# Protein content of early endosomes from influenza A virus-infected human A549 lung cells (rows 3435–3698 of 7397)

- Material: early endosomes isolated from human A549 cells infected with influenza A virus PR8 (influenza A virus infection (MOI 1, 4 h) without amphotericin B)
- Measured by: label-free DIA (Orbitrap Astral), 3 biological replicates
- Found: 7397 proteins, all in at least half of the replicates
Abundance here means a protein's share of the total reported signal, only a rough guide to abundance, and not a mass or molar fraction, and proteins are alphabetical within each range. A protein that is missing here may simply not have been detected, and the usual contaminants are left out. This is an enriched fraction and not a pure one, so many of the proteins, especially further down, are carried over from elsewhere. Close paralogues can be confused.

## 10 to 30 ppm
- AAGAB (Alpha- and gamma-adaptin-binding protein p34)
- AARSD1 (Alanyl-tRNA editing protein Aarsd1)
- ACADSB (Short/branched chain specific acyl-CoA dehydrogenase, mitochondrial)
- ACIN1 (Apoptotic chromatin condensation inducer in the nucleus)
- ACOT8 (Acyl-coenzyme A thioesterase 8)
- ACVR1B (Activin receptor type-1B)
- ACYP1 (Acylphosphatase-1)
- ADD3 (Gamma-adducin)
- AGAP3 (Arf-GAP with GTPase, ANK repeat and PH domain-containing protein 3)
- AIFM1 (Apoptosis-inducing factor 1, mitochondrial)
- AIMP2 (Aminoacyl tRNA synthase complex-interacting multifunctional protein 2)
- ALAD (Delta-aminolevulinic acid dehydratase)
- ANK3 (Ankyrin-3)
- AP1G2 (AP-1 complex subunit gamma-like 2)
- AP3M1 (AP-3 complex subunit mu-1)
- AQR (RNA helicase aquarius)
- ARFGAP1 (ADP-ribosylation factor GTPase-activating protein 1)
- ARL3 (ADP-ribosylation factor-like protein 3)
- ARMC1 (Armadillo repeat-containing protein 1)
- ARRB2 (Beta-arrestin-2)
- ASDURF (ASNSD1 upstream open reading frame protein)
- ATF6B (Cyclic AMP-dependent transcription factor ATF-6 beta)
- ATG101 (Autophagy-related protein 101)
- ATP9B (Probable phospholipid-transporting ATPase IIB)
- B2RCC7 (cDNA, FLJ95989, highly similar to Homo sapiens six transmembrane epithelial antigen of the prostate 2 (STEAP2), mRNA)
- B3KNQ8 (cDNA FLJ30174 fis, clone BRACE2000975, highly similar to Sodium/potassium-transporting ATPase alpha-3 chain)
- BABAM2 (BRISC and BRCA1-A complex member 2)
- BEGAIN (Brain-enriched guanylate kinase-associated protein)
- BICD2 (Protein bicaudal D homolog 2)
- BLTP1 (Bridge-like lipid transfer protein family member 1)
- BMS1 (Ribosome biogenesis protein BMS1 homolog)
- C1orf21 (Uncharacterized protein C1orf21)
- CALHM5 (Calcium homeostasis modulator protein 5)
- CAPG (Macrophage-capping protein)
- CAST (Calpastatin)
- CCAR1 (Cell division cycle and apoptosis regulator protein 1)
- CCDC88A (Girdin)
- CD59 (CD59 glycoprotein)
- CDC27 (Cell division cycle protein 27 homolog)
- CDK9 (Cyclin-dependent kinase 9)
- CHIC1 (Cysteine-rich hydrophobic domain-containing protein 1)
- CHST11 (Carbohydrate sulfotransferase 11)
- CIAPIN1 (Anamorsin)
- CLTCL1 (Clathrin heavy chain 2)
- CMPK1 (UMP-CMP kinase)
- CMSS1 (Protein CMSS1)
- COL6A1 (Collagen alpha-1(VI) chain)
- COL7A1 (Collagen alpha-1(VII) chain)
- COPS6 (COP9 signalosome complex subunit 6)
- COPS7B (COP9 signalosome complex subunit 7b)
- CP (Ceruloplasmin)
- CPSF7 (Cleavage and polyadenylation specificity factor subunit 7)
- CSNK1G2 (Casein kinase I isoform gamma-2)
- CTDSPL (CTD small phosphatase-like protein)
- CTSF (Cathepsin F)
- CUL4A (Cullin-4A)
- CUTA (Protein CutA)
- DARS2 (Aspartate--tRNA ligase, mitochondrial)
- DDT (D-dopachrome decarboxylase)
- DDX39B (Spliceosome RNA helicase DDX39B)
- DEF8 (Differentially expressed in FDCP 8 homolog)
- DENND4A (C-myc promoter-binding protein)
- DERPC (Decreased expression in renal and prostate cancer protein)
- DHDDS (Dehydrodolichyl diphosphate synthase complex subunit DHDDS)
- DHRS1 (Dehydrogenase/reductase SDR family member 1)
- DHX37 (Probable ATP-dependent RNA helicase DHX37)
- DLD (Dihydrolipoyl dehydrogenase, mitochondrial)
- DMXL1 (DmX-like protein 1)
- DMXL2 (DmX-like protein 2)
- DNMBP (Dynamin-binding protein)
- DOCK1 (Dedicator of cytokinesis protein 1)
- DPYSL3 (Dihydropyrimidinase-related protein 3)
- ECI2 (Enoyl-CoA delta isomerase 2)
- ECM1 (Extracellular matrix protein 1)
- EFNB3 (Ephrin-B3)
- EHHADH (Peroxisomal bifunctional enzyme)
- EIPR1 (EARP and GARP complex-interacting protein 1)
- EOGT (EGF domain-specific O-linked N-acetylglucosamine transferase)
- ERCC2 (General transcription and DNA repair factor IIH helicase subunit XPD)
- ERF (ETS domain-containing transcription factor ERF)
- ERN1 (Serine/threonine-protein kinase/endoribonuclease IRE1)
- ERO1B (ERO1-like protein beta)
- EXOSC10 (Exosome complex component 10)
- FCGRT (IgG receptor FcRn large subunit p51)
- FIS1 (Mitochondrial fission 1 protein)
- GABRA5 (Gamma-aminobutyric acid receptor subunit alpha-5)
- GALNT13 (Polypeptide N-acetylgalactosaminyltransferase 13)
- GCC2 (GRIP and coiled-coil domain-containing protein 2)
- GIGYF2 (GRB10-interacting GYF protein 2)
- GMPPA (Mannose-1-phosphate guanylyltransferase regulatory subunit alpha)
- GNL3 (Guanine nucleotide-binding protein-like 3)
- GPD1L (Glycerol-3-phosphate dehydrogenase 1-like protein)
- GPR137B (Integral membrane protein GPR137B)
- GRK6 (G protein-coupled receptor kinase 6)
- GSS (Glutathione synthetase)
- GUCD1 (Protein GUCD1)
- HAGH (Hydroxyacylglutathione hydrolase, mitochondrial)
- HEATR1 (HEAT repeat-containing protein 1)
- HELLS (Lymphoid-specific helicase)
- HMGB2 (High mobility group protein B2)
- HS1BP3 (HCLS1-binding protein 3)
- HSPBP1 (Hsp70-binding protein 1)
- IARS2 (Isoleucine--tRNA ligase, mitochondrial)
- ICE2 (Little elongation complex subunit 2)
- IFIT5 (Interferon-induced protein with tetratricopeptide repeats 5)
- IMPA2 (Inositol monophosphatase 2)
- IRGQ (Immunity-related GTPase family Q protein)
- ITGA1 (Integrin alpha-1)
- ITPR2 (Inositol 1,4,5-trisphosphate-gated calcium channel ITPR2)
- KERA (Keratocan)
- KIFBP (KIF-binding protein)
- KPNA6 (Importin subunit alpha-7)
- KRTCAP2 (Dolichyl-diphosphooligosaccharide--protein glycosyltransferase subunit KCP2)
- LAMB2 (Laminin subunit beta-2)
- LARP4 (La-related protein 4)
- LETM1 (Mitochondrial proton/calcium exchanger protein)
- LIPH (Lipase member H)
- LMBRD2 (G-protein coupled receptor-associated protein LMBRD2)
- LONP1 (Lon protease homolog, mitochondrial)
- LONP2 (Lon protease homolog 2, peroxisomal)
- LRBA (Lipopolysaccharide-responsive and beige-like anchor protein)
- LUC7L3 (Luc7-like protein 3)
- MALT1 (Mucosa-associated lymphoid tissue lymphoma translocation protein 1)
- MAP3K11 (Mitogen-activated protein kinase kinase kinase 11)
- MAPK1 (Mitogen-activated protein kinase 1)
- MCOLN1 (Mucolipin-1)
- MEPCE (7SK snRNA methylphosphate capping enzyme)
- MERTK (Tyrosine-protein kinase Mer)
- MFF (Mitochondrial fission factor)
- MGAT5B (Alpha-1,6-mannosylglycoprotein 6-beta-N-acetylglucosaminyltransferase B)
- MICALL1 (MICAL-like protein 1)
- MLKL (Mixed lineage kinase domain-like protein)
- MPG (DNA-3-methyladenine glycosylase)
- MR1 (Major histocompatibility complex class I-related protein 1)
- MRPL22 (Large ribosomal subunit protein uL22m)
- MRPS23 (Small ribosomal subunit protein mS23)
- MRPS26 (Small ribosomal subunit protein mS26)
- MTARC2 (Mitochondrial amidoxime reducing component 2)
- MTMR10 (Myotubularin-related protein 10)
- MTMR9 (Myotubularin-related protein 9)
- MYCBP2 (E3 ubiquitin-protein ligase MYCBP2)
- MYG1 (MYG1 exonuclease)
- MYO9B (Unconventional myosin-IXb)
- MYRF (Myelin regulatory factor)
- NAA15 (N-alpha-acetyltransferase 15, NatA auxiliary subunit)
- NCAM1 (Neural cell adhesion molecule 1)
- NECAP2 (Adaptin ear-binding coat-associated protein 2)
- NEMF (Ribosome quality control complex subunit NEMF)
- NOC2L (Nucleolar complex protein 2 homolog)
- NOL12 (Nucleolar protein 12)
- NUDT9 (ADP-ribose pyrophosphatase, mitochondrial)
- NUP188 (Nucleoporin NUP188)
- NUP62 (Nuclear pore glycoprotein p62)
- OCRL (Inositol polyphosphate 5-phosphatase OCRL)
- OFD1 (Centriole and centriolar satellite protein OFD1)
- OGFR (Opioid growth factor receptor)
- OSBPL3 (Oxysterol-binding protein-related protein 3)
- OSTC (Oligosaccharyltransferase complex subunit OSTC)
- OSTF1 (Osteoclast-stimulating factor 1)
- PAM (Peptidyl-glycine alpha-amidating monooxygenase)
- PANK4 (4'-phosphopantetheine phosphatase)
- PCBD1 (Pterin-4-alpha-carbinolamine dehydratase)
- PCYOX1L (Prenylcysteine oxidase 1-like)
- PELO (Protein pelota homolog)
- PEX11B (Peroxisomal membrane protein 11B)
- PEX16 (Peroxisomal membrane protein PEX16)
- PFKFB3 (6-phosphofructo-2-kinase/fructose-2,6-bisphosphatase 3)
- PFKL (ATP-dependent 6-phosphofructokinase, liver type)
- PHLDA3 (Pleckstrin homology-like domain family A member 3)
- POLR1A (DNA-directed RNA polymerase I subunit RPA1)
- POLR1D (DNA-directed RNA polymerases I and III subunit RPAC2)
- POLR2E (DNA-directed RNA polymerases I, II, and III subunit RPABC1)
- PPFIBP2 (Liprin-beta-2)
- PPIL1 (Peptidyl-prolyl cis-trans isomerase-like 1)
- PPP1R7 (Protein phosphatase 1 regulatory subunit 7)
- PPP3CC (Serine/threonine-protein phosphatase 2B catalytic subunit gamma isoform)
- PPP6R3 (Serine/threonine-protein phosphatase 6 regulatory subunit 3)
- PRKD1 (Serine/threonine-protein kinase D1)
- PRMT1 (Protein arginine N-methyltransferase 1)
- PRPF4 (U4/U6 small nuclear ribonucleoprotein Prp4)
- PSMA4 (Proteasome subunit alpha type-4)
- PSMD9 (26S proteasome non-ATPase regulatory subunit 9)
- PSMG2 (Proteasome assembly chaperone 2)
- PTPN12 (Tyrosine-protein phosphatase non-receptor type 12)
- QTRT1 (Queuine tRNA-ribosyltransferase catalytic subunit 1)
- RAB36 (Ras-related protein Rab-36)
- RBBP4 (Histone-binding protein RBBP4)
- RBM39 (RNA-binding protein 39)
- REPS1 (RalBP1-associated Eps domain-containing protein 1)
- RNF217 (E3 ubiquitin-protein ligase RNF217)
- RNF31 (E3 ubiquitin-protein ligase RNF31)
- RPS29 (Small ribosomal subunit protein uS14)
- RPS6KA3 (Ribosomal protein S6 kinase alpha-3)
- RTL8C (Retrotransposon Gag-like protein 8C)
- RTN4R (Reticulon-4 receptor)
- SCFD2 (Sec1 family domain-containing protein 2)
- SCYL1 (N-terminal kinase-like protein)
- SDR9C7 (Short-chain dehydrogenase/reductase family 9C member 7)
- SELENBP1 (Methanethiol oxidase)
- SEMA4F (Semaphorin-4F)
- SERINC5 (Serine incorporator 5)
- SERPINA12 (Serpin A12)
- SERPINB8 (Serpin B8)
- SETD3 (Actin-histidine N-methyltransferase)
- SF1 (Splicing factor 1)
- SGPP1 (Sphingosine-1-phosphate phosphatase 1)
- SH3PXD2A (SH3 and PX domain-containing protein 2A)
- SHMT1 (Serine hydroxymethyltransferase, cytosolic)
- SHROOM2 (Protein Shroom2)
- SKIC2 (Superkiller complex protein 2)
- SLC16A13 (Monocarboxylate transporter 13)
- SLC25A11 (Mitochondrial 2-oxoglutarate/malate carrier protein)
- SLC35G2 (Solute carrier family 35 member G2)
- SLC9A2 (Sodium/hydrogen exchanger 2)
- SMIM7 (Small integral membrane protein 7)
- SMPD4 (Sphingomyelin phosphodiesterase 4)
- SMYD5 (Protein-lysine N-trimethyltransferase SMYD5)
- SNX15 (Sorting nexin-15)
- SNX8 (Sorting nexin-8)
- SPRY2 (Protein sprouty homolog 2)
- SPTLC2 (Serine palmitoyltransferase 2)
- SRSF10 (Serine/arginine-rich splicing factor 10)
- SUCLG2 (Succinate--CoA ligase [GDP-forming] subunit beta, mitochondrial)
- SYNJ2 (Synaptojanin-2)
- SZT2 (KICSTOR complex protein SZT2)
- TACC2 (Transforming acidic coiled-coil-containing protein 2)
- TAF15 (TATA-binding protein-associated factor 2N)
- TANC1 (Protein TANC1)
- TBC1D17 (TBC1 domain family member 17)
- TBL3 (Transducin beta-like protein 3)
- TCTN2 (Tectonic-2)
- TEX2 (Testis-expressed protein 2)
- TKFC (Triokinase/FMN cyclase)
- TMBIM6 (Bax inhibitor 1)
- TMCC1 (Transmembrane and coiled-coil domains protein 1)
- TMEM160 (Transmembrane protein 160)
- TMEM65 (Transmembrane protein 65)
- TMT1B (Thiol S-methyltransferase TMT1B)
- TNFAIP3 (Tumor necrosis factor alpha-induced protein 3)
- TOMM34 (Mitochondrial import receptor subunit TOM34)
- TOP1 (DNA topoisomerase 1)
- TRAPPC1 (Trafficking protein particle complex subunit 1)
- TST (Thiosulfate sulfurtransferase)
- TUBA8 (Tubulin alpha-8 chain)
- UBA5 (Ubiquitin-like modifier-activating enzyme 5)
- UBE2H (Ubiquitin-conjugating enzyme E2 H)
- ULBP2 (UL16-binding protein 2)
- ULK3 (Serine/threonine-protein kinase ULK3)
- UQCRFS1 (Cytochrome b-c1 complex subunit Rieske, mitochondrial)
- USP11 (Ubiquitin carboxyl-terminal hydrolase 11)
- USP19 (Ubiquitin carboxyl-terminal hydrolase 19)
- USP33 (Ubiquitin carboxyl-terminal hydrolase 33)
- UVRAG (UV radiation resistance-associated gene protein)
- VASN (Vasorin)
- VPS13B (Intermembrane lipid transfer protein VPS13B)
- VPS8 (Vacuolar protein sorting-associated protein 8 homolog)
- WARS1 (Tryptophan--tRNA ligase, cytoplasmic)
- WASHC3 (WASH complex subunit 3)
- WDR26 (WD repeat-containing protein 26)
- XPNPEP3 (Xaa-Pro aminopeptidase 3)
- YAP1 (Transcriptional coactivator YAP1)
- ZDHHC23 (Palmitoyltransferase ZDHHC23)
- ZDHHC8 (Palmitoyltransferase ZDHHC8)
- ZNF326 (DBIRD complex subunit ZNF326)